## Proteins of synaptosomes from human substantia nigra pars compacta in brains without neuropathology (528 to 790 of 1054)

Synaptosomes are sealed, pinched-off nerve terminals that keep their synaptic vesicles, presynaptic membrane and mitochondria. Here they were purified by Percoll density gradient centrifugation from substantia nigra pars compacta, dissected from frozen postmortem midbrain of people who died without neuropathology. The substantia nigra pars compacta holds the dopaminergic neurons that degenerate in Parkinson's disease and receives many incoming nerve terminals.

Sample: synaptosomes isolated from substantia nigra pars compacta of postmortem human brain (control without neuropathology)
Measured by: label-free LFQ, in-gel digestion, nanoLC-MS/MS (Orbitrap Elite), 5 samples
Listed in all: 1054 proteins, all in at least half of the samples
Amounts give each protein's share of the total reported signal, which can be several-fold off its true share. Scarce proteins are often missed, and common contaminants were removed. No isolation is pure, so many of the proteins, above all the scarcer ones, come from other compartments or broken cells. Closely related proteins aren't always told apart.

528. AP-2 complex subunit alpha-2 (AP2A2) — 0.02%, usual location: cell membrane and membrane
529. Sodium/calcium exchanger 2 (SLC8A2) — 0.02%, detected in 4 of 5, usual location: cell membrane and basolateral cell membrane
530. Haloacid dehalogenase-like hydrolase domain-containing protein 3 (HDHD3) — 0.02%
531. Serum paraoxonase/arylesterase 2 (PON2) — 0.02%, usual location: membrane
532. Endophilin-B2 (SH3GLB2) — 0.02%, detected in 4 of 5, usual location: cytoplasm
533. Atlastin-1 (ATL1) — 0.02%, usual location: endoplasmic reticulum and Golgi
534. Secretory carrier-associated membrane protein 1 (SCAMP1) — 0.02%, usual location: Golgi and recycling endosome membrane
535. Wolframin (WFS1) — 0.02%, usual location: endoplasmic reticulum and cytoplasmic vesicle
536. Auxilin (DNAJC6) — 0.019%, usual location: cytoplasmic vesicle and clathrin-coated vesicle
537. Dolichyl-diphosphooligosaccharide--protein glycosyltransferase subunit 1 (RPN1) — 0.019%, usual location: endoplasmic reticulum and melanosome
538. Ras-related protein Rab-5A (RAB5A) — 0.019%, detected in 3 of 5, usual location: cell membrane and early endosome membrane
539. S-formylglutathione hydrolase (ESD) — 0.019%, detected in 4 of 5, usual location: cytoplasm and cytoplasmic vesicle
540. von Willebrand factor A domain-containing protein 8 (VWA8) — 0.019%, usual location: mitochondrion and peroxisome
541. (3R)-3-hydroxyacyl-CoA dehydrogenase (HSD17B8) — 0.019%, usual location: mitochondrion
542. Gamma-soluble NSF attachment protein (NAPG) — 0.019%, usual location: membrane and Golgi
543. Endoplasmic reticulum resident protein 29 (ERP29) — 0.019%, usual location: endoplasmic reticulum and melanosome
544. Rap1 GTPase-GDP dissociation stimulator 1 (RAP1GDS1) — 0.019%, usual location: cytoplasm and cytosol
545. Cytosol aminopeptidase (LAP3) — 0.019%, usual location: cytoplasm
546. Solute carrier family 12 member 5 (SLC12A5) — 0.019%, usual location: cell membrane and cell projection
547. Transcriptional activator protein Pur-alpha (PURA) — 0.019%, usual location: nucleus
548. Mitochondrial potassium channel ATP-binding subunit (ABCB8) — 0.019%, usual location: mitochondrion
549. Clathrin coat assembly protein AP180 (SNAP91) — 0.018%, detected in 4 of 5, usual location: cell membrane and membrane
550. Plectin (PLEC) — 0.018%, usual location: cytoplasm and cytoskeleton
551. Adenosylhomocysteinase (AHCY) — 0.018%, usual location: cytoplasm and melanosome
552. Transmembrane protein 11, mitochondrial (TMEM11) — 0.018%, detected in 4 of 5, usual location: mitochondrion
553. Dynactin subunit 1 (DCTN1) — 0.018%, usual location: cytoplasm and cytoskeleton
554. Elongation factor 1-gamma (EEF1G) — 0.018%
555. Glycine--tRNA ligase (GARS1) — 0.018%, detected in 4 of 5, usual location: cytoplasm and cell projection
556. Delta-1-pyrroline-5-carboxylate synthase (ALDH18A1) — 0.018%, usual location: mitochondrion
557. NADH dehydrogenase [ubiquinone] 1 alpha subcomplex assembly factor 3 (NDUFAF3) — 0.018%, detected in 3 of 5, usual location: nucleus and mitochondrion
558. Neutral amino acid transporter A (SLC1A4) — 0.018%, detected in 4 of 5, usual location: membrane and melanosome
559. Cadherin-2 (CDH2) — 0.018%, detected in 4 of 5, usual location: cell membrane and sarcolemma
560. Dihydropyrimidinase-related protein 1 (CRMP1) — 0.018%, usual location: cytoplasm and cytoskeleton
561. Transaldolase (TALDO1) — 0.018%, detected in 3 of 5, usual location: nucleus and cytoplasm
562. Cytochrome b5 type B (CYB5B) — 0.018%, detected in 3 of 5, usual location: mitochondrion
563. Cullin-associated NEDD8-dissociated protein 1 (CAND1) — 0.018%, usual location: cytoplasm and nucleus
564. Ras-related protein Rab-18 (RAB18) — 0.018%, usual location: endoplasmic reticulum and Golgi
565. Mitofusin-2 (MFN2) — 0.018%, usual location: mitochondrion
566. Guanine nucleotide-binding protein G(s) subunit alpha isoforms short (GNAS) — 0.018%, usual location: cell membrane
567. Dihydroorotate dehydrogenase (quinone), mitochondrial (DHODH) — 0.018%, detected in 4 of 5, usual location: mitochondrion
568. Large ribosomal subunit protein uL1m (MRPL1) — 0.017%, usual location: mitochondrion
569. Acyl-coenzyme A thioesterase 1 (ACOT1) — 0.017%, detected in 3 of 5, usual location: cytoplasm and cytosol
570. Plasma membrane calcium-transporting ATPase 1 (ATP2B1) — 0.017%, usual location: cell membrane and basolateral cell membrane
571. ATP synthase subunit s, mitochondrial (DMAC2L) — 0.017%, usual location: mitochondrion
572. Microtubule-associated protein RP/EB family member 2 (MAPRE2) — 0.017%, detected in 4 of 5, usual location: cytoplasm and cytoskeleton
573. AP-2 complex subunit sigma (AP2S1) — 0.017%, detected in 4 of 5, usual location: cell membrane and membrane
574. Glycerol kinase (GK/GK3) — 0.017%, usual location: mitochondrion and nucleus
575. T-complex protein 1 subunit delta (CCT4) — 0.017%, usual location: cytoplasm and melanosome
576. Myosin-10 (MYH10) — 0.017%, usual location: cell projection and lamellipodium
577. Mitochondrial import inner membrane translocase subunit TIM50 (TIMM50) — 0.017%, usual location: mitochondrion and nucleus
578. 4-hydroxy-2-oxoglutarate aldolase, mitochondrial (HOGA1) — 0.017%, usual location: mitochondrion
579. ATP synthase mitochondrial F1 complex assembly factor 1 (ATPAF1) — 0.017%, usual location: mitochondrion
580. Spermatogenesis-associated protein 20 (SPATA20) — 0.017%, usual location: secreted
581. Platelet-activating factor acetylhydrolase IB subunit beta (PAFAH1B1) — 0.017%, usual location: cytoplasm and cytoskeleton
582. Iron-sulfur cluster assembly factor IBA57, mitochondrial (IBA57) — 0.017%, detected in 4 of 5, usual location: mitochondrion
583. Isobutyryl-CoA dehydrogenase, mitochondrial (ACAD8) — 0.017%, usual location: mitochondrion
584. Bifunctional purine biosynthesis protein ATIC (ATIC) — 0.017%, usual location: cytoplasm and cytosol
585. Protein NipSnap homolog 3B (NIPSNAP3B) — 0.017%
586. NADH dehydrogenase [ubiquinone] iron-sulfur protein 6, mitochondrial (NDUFS6) — 0.017%, detected in 4 of 5, usual location: mitochondrion
587. Contactin-associated protein 1 (CNTNAP1) — 0.017%, usual location: membrane and cell junction
588. Phosphatidate cytidylyltransferase 2 (CDS2) — 0.017%, usual location: endoplasmic reticulum
589. Mitochondrial-processing peptidase subunit beta (PMPCB) — 0.017%, detected in 4 of 5, usual location: mitochondrion
590. 5'-3' exonuclease PLD3 (PLD3) — 0.017%, detected in 3 of 5, usual location: endoplasmic reticulum and lysosome
591. Sulfide:quinone oxidoreductase, mitochondrial (SQOR) — 0.016%, usual location: mitochondrion
592. Guanine nucleotide-binding protein G(q) subunit alpha (GNAQ) — 0.016%, usual location: cell membrane and Golgi
593. Malonyl-CoA decarboxylase, mitochondrial (MLYCD) — 0.016%, usual location: cytoplasm and mitochondrion
594. Kelch repeat and BTB domain-containing protein 11 (KBTBD11) — 0.016%
595. 14-3-3 protein theta (YWHAQ) — 0.016%, detected in 4 of 5, usual location: cytoplasm
596. Presequence protease, mitochondrial (PITRM1) — 0.016%, usual location: mitochondrion
597. Coronin-1A (CORO1A) — 0.016%, usual location: cytoplasm and cytoskeleton
598. Protein kinase C and casein kinase substrate in neurons protein 1 (PACSIN1) — 0.016%, detected in 3 of 5, usual location: cytoplasm and cell projection
599. V-type proton ATPase subunit G 2 (ATP6V1G2) — 0.016%, usual location: melanosome and cytoplasmic vesicle
600. Protein disulfide-isomerase (P4HB) — 0.016%, usual location: endoplasmic reticulum and melanosome
601. Aldehyde dehydrogenase 1A1 (ALDH1A1) — 0.016%, usual location: cytoplasm and cytosol
602. 2-methoxy-6-polyprenyl-1,4-benzoquinol methylase, mitochondrial (COQ5) — 0.016%, usual location: mitochondrion
603. ATPase GET3 (GET3) — 0.016%, usual location: cytoplasm and endoplasmic reticulum
604. Histidine--tRNA ligase, mitochondrial (HARS2) — 0.016%, usual location: mitochondrion
605. Reticulon-1 (RTN1) — 0.016%, usual location: endoplasmic reticulum and Golgi
606. Retinol dehydrogenase 11 (RDH11) — 0.016%, usual location: endoplasmic reticulum
607. Mitochondrial disaggregase (CLPB) — 0.016%, usual location: mitochondrion
608. Phospholipid phosphatase 3 (PLPP3) — 0.015%, detected in 4 of 5, usual location: cell membrane and basolateral cell membrane
609. Glycogen phosphorylase, muscle form (PYGM) — 0.015%
610. Malonate--CoA ligase ACSF3, mitochondrial (ACSF3) — 0.015%, usual location: mitochondrion
611. Protein disulfide-isomerase A4 (PDIA4) — 0.015%, usual location: endoplasmic reticulum and melanosome
612. Phosphatidylserine lipase ABHD16A (ABHD16A) — 0.015%, usual location: membrane
613. Programmed cell death 6-interacting protein (PDCD6IP) — 0.015%, usual location: cytoplasm and cytosol
614. Moesin (MSN) — 0.015%, usual location: cell membrane and cytoplasm
615. Limbic system-associated membrane protein (LSAMP) — 0.015%, detected in 4 of 5, usual location: cell membrane
616. LETM1 domain-containing protein 1 (LETMD1) — 0.015%, usual location: mitochondrion and nucleus
617. Dehydrogenase/reductase SDR family member 7 (DHRS7) — 0.015%, usual location: endoplasmic reticulum
618. Microtubule-associated protein tau (MAPT) — 0.015%, usual location: cytoplasm and cytosol
619. CD166 antigen (ALCAM) — 0.015%, detected in 4 of 5, usual location: cell membrane and cell projection
620. Ras-related protein Rab-5C (RAB5C) — 0.015%, detected in 4 of 5, usual location: cell membrane and early endosome membrane
621. Protein-L-isoaspartate(D-aspartate) O-methyltransferase (PCMT1) — 0.015%, usual location: cytoplasm and cytosol
622. Persulfide dioxygenase ETHE1, mitochondrial (ETHE1) — 0.015%, detected in 4 of 5, usual location: cytoplasm and nucleus
623. Dynactin subunit 2 (DCTN2) — 0.015%, usual location: cytoplasm and cytoskeleton
624. Sterol 26-hydroxylase, mitochondrial (CYP27A1) — 0.015%, detected in 4 of 5, usual location: mitochondrion
625. Tropomodulin-2 (TMOD2) — 0.015%, usual location: cytoplasm and cytoskeleton
626. Ras-related protein Rab-11A (RAB11A/RAB11B) — 0.015%, usual location: cell membrane and endosome membrane
627. Heat shock 70 kDa protein 4 (HSPA4) — 0.015%, usual location: cytoplasm
628. Cytoplasmic dynein 1 intermediate chain 1 (DYNC1I1) — 0.015%, detected in 4 of 5, usual location: cytoplasm and chromosome
629. Ubiquinone biosynthesis monooxygenase COQ6, mitochondrial (COQ6) — 0.015%, usual location: mitochondrion and Golgi
630. Protein RUFY3 (RUFY3) — 0.014%, usual location: cytoplasm and endomembrane system
631. Small ribosomal subunit protein mS22 (MRPS22) — 0.014%, usual location: mitochondrion
632. Microtubule-associated protein RP/EB family member 3 (MAPRE3) — 0.014%, detected in 4 of 5, usual location: cytoplasm and cytoskeleton
633. ATP-dependent 6-phosphofructokinase, liver type (PFKL) — 0.014%, detected in 4 of 5, usual location: cytoplasm
634. Mitochondrial inner membrane m-AAA protease component paraplegin (SPG7) — 0.014%, usual location: mitochondrion
635. Synaptotagmin-5 (SYT5) — 0.014%, usual location: cytoplasmic vesicle and secretory vesicle
636. Aldehyde dehydrogenase X, mitochondrial (ALDH1B1) — 0.014%, usual location: mitochondrion
637. Thymidine kinase 2, mitochondrial (TK2) — 0.014%, detected in 4 of 5, usual location: mitochondrion
638. Thioredoxin reductase 2, mitochondrial (TXNRD2) — 0.014%, usual location: mitochondrion
639. Aspartate--tRNA ligase, mitochondrial (DARS2) — 0.014%, usual location: mitochondrion
640. Actin-related protein 2/3 complex subunit 2 (ARPC2) — 0.014%, usual location: cytoplasm and cytoskeleton
641. Bifunctional coenzyme A synthase (COASY) — 0.014%, usual location: cytoplasm and mitochondrion
642. Alpha-actinin-4 (ACTN4) — 0.014%, usual location: nucleus and cytoplasm
643. Ubiquinone biosynthesis protein COQ9, mitochondrial (COQ9) — 0.014%, detected in 4 of 5, usual location: mitochondrion
644. Citramalyl-CoA lyase, mitochondrial (CLYBL) — 0.014%, usual location: mitochondrion
645. Galectin-3-binding protein (LGALS3BP) — 0.014%, usual location: secreted and extracellular space
646. Required for meiotic nuclear division protein 1 homolog (RMND1) — 0.014%, usual location: mitochondrion
647. E3 ubiquitin-protein ligase MARCHF5 (MARCHF5) — 0.014%, usual location: mitochondrion and endoplasmic reticulum
648. Talin-2 (TLN2) — 0.014%, usual location: cytoplasm and cell junction
649. Microtubule-associated protein 6 (MAP6) — 0.014%, usual location: cytoplasm and cytoskeleton
650. T-complex protein 1 subunit zeta (CCT6A) — 0.014%, usual location: cytoplasm
651. Elongation factor 2 (EEF2) — 0.014%, usual location: cytoplasm and nucleus
652. Dihydropyrimidinase-related protein 5 (DPYSL5) — 0.014%, usual location: cytoplasm
653. Thioredoxin-related transmembrane protein 1 (TMX1) — 0.014%, usual location: endoplasmic reticulum and mitochondrion
654. Sorbitol dehydrogenase (SORD) — 0.014%, usual location: mitochondrion and cell projection
655. FAST kinase domain-containing protein 4 (TBRG4) — 0.014%, usual location: mitochondrion
656. Lysosome-associated membrane glycoprotein 1 (LAMP1) — 0.013%, usual location: lysosome and endosome membrane
657. Prostaglandin E synthase 2 (PTGES2) — 0.013%, usual location: Golgi and cytoplasm
658. NADH dehydrogenase [ubiquinone] 1 alpha subcomplex assembly factor 2 (NDUFAF2) — 0.013%, usual location: mitochondrion
659. Mitochondrial-processing peptidase subunit alpha (PMPCA) — 0.013%, usual location: mitochondrion
660. Protein kinase C alpha type (PRKCA) — 0.013%, usual location: cytoplasm and cell membrane
661. Cytoplasmic FMR1-interacting protein 1 (CYFIP1) — 0.013%, detected in 4 of 5, usual location: cytoplasm and perinuclear region
662. Corrinoid adenosyltransferase MMAB (MMAB) — 0.013%, detected in 4 of 5, usual location: mitochondrion
663. ATP-dependent (S)-NAD(P)H-hydrate dehydratase (NAXD) — 0.013%, detected in 4 of 5, usual location: mitochondrion
664. DmX-like protein 2 (DMXL2) — 0.013%, usual location: cytoplasmic vesicle and secretory vesicle
665. ATP-dependent RNA helicase SUPV3L1, mitochondrial (SUPV3L1) — 0.013%, usual location: nucleus and mitochondrion
666. Alpha-ketoglutarate dehydrogenase component 4 (KGD4) — 0.013%, usual location: mitochondrion
667. Septin-6 (SEPTIN6) — 0.013%, usual location: cytoplasm and cytoskeleton
668. Syntaxin-7 (STX7) — 0.013%, detected in 3 of 5, usual location: early endosome membrane
669. NADH dehydrogenase (ubiquinone) complex I, assembly factor 6 (NDUFAF6) — 0.013%, detected in 4 of 5, usual location: mitochondrion and cytoplasm
670. Mitochondrial import receptor subunit TOM22 homolog (TOMM22) — 0.013%, usual location: mitochondrion
671. Alanine--tRNA ligase, mitochondrial (AARS2) — 0.013%, usual location: mitochondrion
672. Pyrroline-5-carboxylate reductase 2 (PYCR2) — 0.013%, detected in 4 of 5, usual location: cytoplasm and mitochondrion
673. Deoxyuridine 5'-triphosphate nucleotidohydrolase, mitochondrial (DUT) — 0.013%, usual location: nucleus and mitochondrion
674. Glutathione S-transferase omega-1 (GSTO1) — 0.013%, usual location: cytoplasm and cytosol
675. PHD finger protein 24 (PHF24) — 0.013%
676. Nondiscriminating glutamyl-tRNA synthetase EARS2, mitochondrial (EARS2) — 0.013%, usual location: mitochondrion
677. Neurofilament medium polypeptide (NEFM) — 0.013%, usual location: cytoplasm and cytoskeleton
678. Mammalian ependymin-related protein 1 (EPDR1) — 0.013%, detected in 4 of 5, usual location: lysosome and secreted
679. Dynamin-1-like protein (DNM1L) — 0.013%, usual location: cytoplasm and cytosol
680. Flotillin-2 (FLOT2) — 0.012%, detected in 4 of 5, usual location: cell membrane and membrane
681. Talin-1 (TLN1) — 0.012%, detected in 4 of 5, usual location: cell projection and ruffle membrane
682. Calcium-independent phospholipase A2-gamma (PNPLA8) — 0.012%, usual location: endoplasmic reticulum and mitochondrion
683. Sideroflexin-4 (SFXN4) — 0.012%, detected in 3 of 5, usual location: mitochondrion
684. Catenin beta-1 (CTNNB1) — 0.012%, usual location: cytoplasm and nucleus
685. BTB/POZ domain-containing protein KCTD12 (KCTD12) — 0.012%, usual location: presynaptic cell membrane and postsynaptic cell membrane
686. 3'(2'),5'-bisphosphate nucleotidase 1 (BPNT1) — 0.012%, detected in 4 of 5
687. Methylmalonic aciduria type A protein, mitochondrial (MMAA) — 0.012%, detected in 4 of 5, usual location: mitochondrion and cytoplasm
688. Receptor-type tyrosine-protein phosphatase-like N (PTPRN) — 0.012%, detected in 4 of 5, usual location: membrane and cytoplasmic vesicle
689. NAD-dependent protein deacetylase sirtuin-3, mitochondrial (SIRT3) — 0.012%, detected in 3 of 5, usual location: mitochondrion
690. Ceramide synthase 1 (CERS1) — 0.012%, usual location: endoplasmic reticulum
691. Plasminogen receptor (KT) (PLGRKT) — 0.012%, detected in 3 of 5, usual location: cell membrane
692. 5'-nucleotidase domain-containing protein 3 (NT5DC3) — 0.012%
693. Catalase (CAT) — 0.012%, usual location: peroxisome
694. Peptidyl-glycine alpha-amidating monooxygenase (PAM) — 0.012%, usual location: cytoplasmic vesicle and secretory vesicle membrane
695. Heat shock 70 kDa protein 1A (HSPA1A/HSPA1B) — 0.012%, usual location: cytoplasm and nucleus
696. Glyoxalase domain-containing protein 4 (GLOD4) — 0.012%, detected in 4 of 5, usual location: mitochondrion
697. Very-long-chain (3R)-3-hydroxyacyl-CoA dehydratase 3 (HACD3) — 0.012%, usual location: endoplasmic reticulum
698. NADH dehydrogenase [ubiquinone] 1 beta subcomplex subunit 7 (NDUFB7) — 0.012%, usual location: mitochondrion
699. Hypoxanthine-guanine phosphoribosyltransferase (HPRT1) — 0.012%, usual location: cytoplasm
700. ADP-ribosylation factor-like protein 3 (ARL3) — 0.012%, detected in 4 of 5, usual location: Golgi and cytoplasm
701. EH domain-containing protein 1 (EHD1) — 0.012%, usual location: recycling endosome membrane and early endosome membrane
702. Small ribosomal subunit protein uS7m (MRPS7) — 0.012%, detected in 4 of 5, usual location: mitochondrion
703. Obg-like ATPase 1 (OLA1) — 0.012%, usual location: cytoplasm and nucleus
704. Alpha-soluble NSF attachment protein (NAPA) — 0.011%, detected in 4 of 5, usual location: cell membrane
705. Endophilin-B1 (SH3GLB1) — 0.011%, detected in 4 of 5, usual location: cytoplasm and Golgi
706. Sarcosine dehydrogenase, mitochondrial (SARDH) — 0.011%, usual location: mitochondrion
707. Serotransferrin (TF) — 0.011%, detected in 4 of 5, usual location: secreted
708. Hsc70-interacting protein (ST13/ST13P4/ST13P5) — 0.011%, usual location: cytoplasm
709. Endophilin-A1 (SH3GL2) — 0.011%, usual location: cytoplasm and membrane
710. Guanine nucleotide-binding protein G(z) subunit alpha (GNAZ) — 0.011%, usual location: membrane
711. 3-oxoacyl-[acyl-carrier-protein] reductase (CBR4) — 0.011%, usual location: mitochondrion
712. Ethylmalonyl-CoA decarboxylase (ECHDC1) — 0.011%, usual location: cytoplasm and cytosol
713. Small ribosomal subunit protein uS2 (RPSA) — 0.011%, detected in 4 of 5, usual location: cell membrane and cytoplasm
714. Glutathione S-transferase Mu 3 (GSTM3) — 0.011%, detected in 4 of 5, usual location: cytoplasm
715. Nck-associated protein 1 (NCKAP1) — 0.011%, usual location: cell membrane and cell projection
716. Copine-6 (CPNE6) — 0.011%, usual location: cytoplasm and cell membrane
717. Nuclease EXOG, mitochondrial (EXOG) — 0.011%, usual location: mitochondrion
718. Flotillin-1 (FLOT1) — 0.011%, usual location: cell membrane and endosome
719. Deaminated glutathione amidase (NIT1) — 0.011%, usual location: mitochondrion and cytoplasm
720. 3-ketoacyl-CoA thiolase, peroxisomal (ACAA1) — 0.011%, usual location: peroxisome
721. Importin subunit beta-1 (KPNB1) — 0.011%, usual location: cytoplasm and nucleus
722. Very-long-chain 3-oxoacyl-CoA reductase (HSD17B12) — 0.011%, usual location: endoplasmic reticulum
723. Pyruvate dehydrogenase phosphatase regulatory subunit, mitochondrial (PDPR) — 0.011%, usual location: mitochondrion
724. Amphiphysin (AMPH) — 0.011%, detected in 4 of 5, usual location: cytoplasmic vesicle and secretory vesicle
725. D-2-hydroxyglutarate dehydrogenase, mitochondrial (D2HGDH) — 0.011%, usual location: mitochondrion
726. Rab3 GTPase-activating protein non-catalytic subunit (RAB3GAP2) — 0.011%, detected in 4 of 5, usual location: cytoplasm and endoplasmic reticulum
727. Malectin (MLEC) — 0.01%, usual location: endoplasmic reticulum
728. SEC14-like protein 2 (SEC14L2) — 0.01%, detected in 4 of 5, usual location: cytoplasm and nucleus
729. Hypoxia up-regulated protein 1 (HYOU1) — 0.01%, usual location: endoplasmic reticulum
730. Large ribosomal subunit protein bL21m (MRPL21) — 0.01%, detected in 4 of 5, usual location: mitochondrion
731. Calcium/calmodulin-dependent protein kinase type IV (CAMK4) — 0.01%, usual location: cytoplasm and nucleus
732. Phosphatidylinositol 4-kinase alpha (PI4KA) — 0.01%, detected in 4 of 5, usual location: cytoplasm and cell membrane
733. Tubulin-specific chaperone D (TBCD) — 0.01%, detected in 4 of 5, usual location: cell junction and tight junction
734. Dickkopf-related protein 3 (DKK3) — 0.01%, detected in 3 of 5, usual location: secreted
735. GrpE protein homolog 1, mitochondrial (GRPEL1) — 0.01%, usual location: mitochondrion
736. Active breakpoint cluster region-related protein (ABR) — 0.01%, detected in 3 of 5, usual location: cell projection and dendritic spine
737. tRNA methyltransferase 10 homolog C (TRMT10C) — 0.01%, usual location: mitochondrion
738. Fatty acid synthase (FASN) — 0.01%, usual location: cytoplasm and melanosome
739. AP-1 complex subunit gamma-1 (AP1G1) — 0.01%, usual location: Golgi and cytoplasmic vesicle
740. Aspartate--tRNA ligase, cytoplasmic (DARS1) — 0.01%, usual location: cytoplasm and cytosol
741. Peripheral plasma membrane protein CASK (CASK) — 0.01%, usual location: nucleus and cytoplasm
742. Cyclin-dependent kinase 5 (CDK5) — 0.01%, usual location: cytoplasm and nucleus
743. UMP-CMP kinase (CMPK1) — 0.01%, usual location: nucleus and cytoplasm
744. Transmembrane protein 126A (TMEM126A) — 0.01%, detected in 4 of 5, usual location: mitochondrion
745. Ubiquinone biosynthesis O-methyltransferase, mitochondrial (COQ3) — 0.01%, detected in 4 of 5, usual location: mitochondrion
746. Long-chain-fatty-acid--CoA ligase ACSBG1 (ACSBG1) — 0.01%, usual location: cytoplasm and cytoplasmic vesicle
747. 2',5'-phosphodiesterase 12 (PDE12) — 0.0099%, detected in 3 of 5, usual location: mitochondrion
748. Calpain-1 catalytic subunit (CAPN1) — 0.0099%, usual location: cytoplasm and cell membrane
749. Branched-chain alpha-ketoacid dehydrogenase kinase (BCKDK) — 0.0098%, detected in 3 of 5, usual location: mitochondrion
750. Hydroxyacid-oxoacid transhydrogenase, mitochondrial (ADHFE1) — 0.0097%, detected in 4 of 5, usual location: mitochondrion
751. Sterol carrier protein 2 (SCP2) — 0.0096%, usual location: peroxisome and cytoplasm
752. Lactoylglutathione lyase (GLO1) — 0.0096%
753. Monofunctional C1-tetrahydrofolate synthase, mitochondrial (MTHFD1L) — 0.0096%, usual location: mitochondrion
754. Proteasome subunit alpha type-5 (PSMA5) — 0.0096%, detected in 4 of 5, usual location: cytoplasm and nucleus
755. Alpha-centractin (ACTR1A) — 0.0096%, detected in 4 of 5, usual location: cytoplasm and cytoskeleton
756. Actin-related protein 2/3 complex subunit 3 (ARPC3) — 0.0096%, usual location: cytoplasm and cytoskeleton
757. Ubiquinol-cytochrome c reductase complex assembly factor 2 (UQCC2) — 0.0095%, usual location: mitochondrion
758. Probable proline--tRNA ligase, mitochondrial (PARS2) — 0.0095%, usual location: mitochondrion
759. Protein disulfide-isomerase A6 (PDIA6) — 0.0095%, usual location: endoplasmic reticulum and cell membrane
760. DnaJ homolog subfamily B member 2 (DNAJB2) — 0.0095%, detected in 4 of 5, usual location: cytoplasm and nucleus
761. Cancer-related nucleoside-triphosphatase (NTPCR) — 0.0095%
762. Mitochondrial import inner membrane translocase subunit Tim29 (TIMM29) — 0.0094%, usual location: mitochondrion
763. RNA-splicing ligase RtcB homolog (RTCB) — 0.0093%, usual location: nucleus and cytoplasm
764. Plasma membrane calcium-transporting ATPase 3 (ATP2B3) — 0.0093%, detected in 4 of 5, usual location: cell membrane and presynaptic cell membrane
765. Ubiquitin carboxyl-terminal hydrolase 14 (USP14) — 0.0093%, detected in 4 of 5, usual location: cytoplasm and cell membrane
766. Serine beta-lactamase-like protein LACTB, mitochondrial (LACTB) — 0.0093%, detected in 4 of 5, usual location: mitochondrion
767. Adenosine 5'-monophosphoramidase HINT2 (HINT2) — 0.0093%, detected in 3 of 5, usual location: mitochondrion
768. T-complex protein 1 subunit epsilon (CCT5) — 0.0093%, usual location: cytoplasm and cytoskeleton
769. Glutamate decarboxylase 2 (GAD2) — 0.0092%, detected in 3 of 5, usual location: cytoplasm and cytosol
770. AP-3 complex subunit delta-1 (AP3D1) — 0.0092%, detected in 4 of 5, usual location: cytoplasm and Golgi
771. Nucleoside diphosphate kinase A (NME1) — 0.0092%, usual location: cytoplasm and nucleus
772. Sorting nexin-1 (SNX1) — 0.0092%, detected in 4 of 5, usual location: endosome membrane and Golgi
773. Guanine nucleotide-binding protein G(i) subunit alpha-1 (GNAI1) — 0.0091%, detected in 4 of 5, usual location: nucleus and cytoplasm
774. LYR motif-containing protein 4 (LYRM4) — 0.0091%, detected in 3 of 5, usual location: mitochondrion and nucleus
775. Dehydrogenase/reductase SDR family member 4 (DHRS4/DHRS4L2) — 0.0091%, detected in 4 of 5, usual location: peroxisome and nucleus
776. Catenin alpha-2 (CTNNA2) — 0.0091%, detected in 4 of 5, usual location: cell membrane and cytoplasm
777. NLR family member X1 (NLRX1) — 0.009%, usual location: mitochondrion
778. 2-amino-3-ketobutyrate coenzyme A ligase, mitochondrial (GCAT) — 0.009%, usual location: mitochondrion and nucleus
779. Probable phospholipid-transporting ATPase IIA (ATP9A) — 0.009%, usual location: early endosome membrane and recycling endosome membrane
780. Protein phosphatase 1 regulatory subunit 7 (PPP1R7) — 0.009%, usual location: nucleus
781. Exportin-1 (XPO1) — 0.009%, detected in 4 of 5, usual location: cytoplasm and nucleus
782. Calcium/calmodulin-dependent protein kinase type II subunit gamma (CAMK2G) — 0.0089%, detected in 4 of 5, usual location: sarcoplasmic reticulum membrane
783. Heterogeneous nuclear ribonucleoprotein K (HNRNPK) — 0.0089%, usual location: cytoplasm and nucleus
784. Inositol monophosphatase 1 (IMPA1) — 0.0088%, detected in 4 of 5, usual location: cytoplasm
785. Serine/threonine-protein kinase DCLK1 (DCLK1) — 0.0088%
786. 26S proteasome regulatory subunit 8 (PSMC5) — 0.0088%, detected in 3 of 5, usual location: cytoplasm and nucleus
787. Membrane-associated progesterone receptor component 2 (PGRMC2) — 0.0088%, usual location: membrane and nucleus
788. Heme oxygenase 2 (HMOX2) — 0.0087%, usual location: microsome membrane and endoplasmic reticulum
789. Armadillo repeat-containing protein 1 (ARMC1) — 0.0087%, detected in 3 of 5, usual location: cytoplasm and mitochondrion
790. LanC-like protein 2 (LANCL2) — 0.0087%, usual location: nucleus and cytoplasm